# Rattus norvegicus Sptlc2 (Serine palmitoyltransferase 2)

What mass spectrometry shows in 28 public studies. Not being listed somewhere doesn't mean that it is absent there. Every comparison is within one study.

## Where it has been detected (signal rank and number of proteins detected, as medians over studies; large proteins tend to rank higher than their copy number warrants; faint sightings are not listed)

  R28 cells [rank 1300 of 4200 (1 study)]
  heart primordium [rank 2100 of 7200 (1 study)]
  glomerulus [rank 2100 of 6200 (1 study)]
  biotube graft [rank 1100 of 1600 (1 study)]
  primitive heart tube [rank 2400 of 7100 (1 study)]
  kidney tubules [rank 2500 of 5900 (1 study)]
  spinal cord [rank 2800 of 6600 (3 studies, 2700 to 3400)]
  PC12 cells [rank 2100 of 3600 (1 study)]
  astrocytes [rank 2200 of 3700 (1 study)]
  lateral septum [rank 2300 of 3800 (1 study)]
  cultured neuronal cells [rank 3000 of 6300 (1 study)]
  cardiomyocytes [rank 2800 of 5500 (1 study)]
  prostate [rank 2400 of 3900 (1 study)]
  heart [rank 3200 of 6700 (1 study)]
  atrial cardiomyocytes [rank 2600 of 4400 (1 study)]
  Sertoli cells [rank 2600 of 4400 (1 study)]
  bone marrow mesenchymal stromal cells [rank 3400 of 7300 (1 study)]
  NR8383 cells [rank 3200 of 6000 (1 study)]
  liver [rank 3100 of 5600 (2 studies, 1400 to 4800)]
  kidney [rank 3700 of 7600 (2 studies, 2600 to 4800)]
  neurointermediate lobe of pituitary [rank 4600 of 7400 (2 studies, 4400 to 4900)]
  hippocampus [rank 5200 of 8500 (2 studies, 4900 to 5500)]
  INS-1E cells [rank 6000 of 10000 (1 study)]

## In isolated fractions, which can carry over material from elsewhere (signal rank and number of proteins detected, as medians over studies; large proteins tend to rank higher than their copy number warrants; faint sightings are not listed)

  L6 myoblasts, membranes [rank 320 of 6200 (1 study)]

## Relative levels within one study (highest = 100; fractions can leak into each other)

  fractions of INS-1E cells: membranes 100, whole 37, nucleus 16

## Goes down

  3 days of differentiation vs undifferentiated myoblasts, in membrane-enriched fraction of rat L6 myoblast cell line differentiated into myotubes: 1.7x (n=3)
  7-day myotubes vs undifferentiated myoblasts, in membrane-enriched fraction of rat L6 myoblast cell line differentiated into myotubes: 2.2x (n=3)

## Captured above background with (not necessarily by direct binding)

  PDE2A2-mCherry pull-down vs mCherry alone, in RFP-Trap pull-downs from neonatal rat ventricular myocytes: quantified only in PDE2A2 bait (n=3)

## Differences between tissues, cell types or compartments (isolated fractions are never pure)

  membrane fraction vs total lysate, in Rattus norvegicus INS-1E cells: 2.2x higher (n=3)